**SNF4Agamma, LD22662p in Drosophila melanogaster**

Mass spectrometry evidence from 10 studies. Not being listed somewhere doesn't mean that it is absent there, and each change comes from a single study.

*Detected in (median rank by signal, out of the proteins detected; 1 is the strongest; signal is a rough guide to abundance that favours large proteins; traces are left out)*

- prepupa	#1500 of 6900 (1 study)
- S2R+ cells	#1400 of 4200 (1 study)
- midgut	#1400 of 2400 (1 study)
- head	#2200 of 5300 (3 studies, 920 to 2600)
- larva	#2500 of 5100 (2 studies, 1800 to 3200)

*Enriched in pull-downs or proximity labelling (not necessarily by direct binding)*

- anti-GFP pull-downs from 0-2 h Drosophila melanogaster embryos expressing cytoplasmic GFP | GFP-Aub pull-down vs GFP alone | 11x (n=4)
- oligo-dT polyA+ RNA pull-downs from Drosophila S2 cells | formaldehyde crosslinked vs non-crosslinked | quantified only in FA (n=3)
- nucleic acid affinity pull-downs from lysates of Drosophila melanogaster S2 cells | poly(I:C) vs poly(C) | 6.3x (n=4)